# UHRF1, E3 ubiquitin-protein ligase UHRF in Gallus gallus [A0A1D5PAC4]

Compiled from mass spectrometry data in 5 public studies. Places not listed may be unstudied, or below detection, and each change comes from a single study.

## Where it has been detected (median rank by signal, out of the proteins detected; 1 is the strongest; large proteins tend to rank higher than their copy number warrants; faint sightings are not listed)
* bursa of Fabricius (Gallus gallus with Reticuloendotheliosis virus) — #540 of 5600 (1 study)
* DT40 cells — #1600 of 5100 (2 studies, 770 to 2500)
* chondrogenic micromass culture — #2900 of 5900 (1 study)
* midbrain — #3000 of 5800 (1 study)

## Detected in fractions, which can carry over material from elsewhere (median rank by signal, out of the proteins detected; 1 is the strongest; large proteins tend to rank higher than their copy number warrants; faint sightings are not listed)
* DT40 cells, chromatin — #410 of 4200 (1 study)

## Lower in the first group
* day 15 vs day 1 of chondrogenic culture — chondrogenic micromass cultures from chicken embryonic limb bud chondroprogenitor cells — 5.7x (n=3)
* day 6 vs day 1 of chondrogenic culture — chondrogenic micromass cultures from chicken embryonic limb bud chondroprogenitor cells — 3.7x (n=3)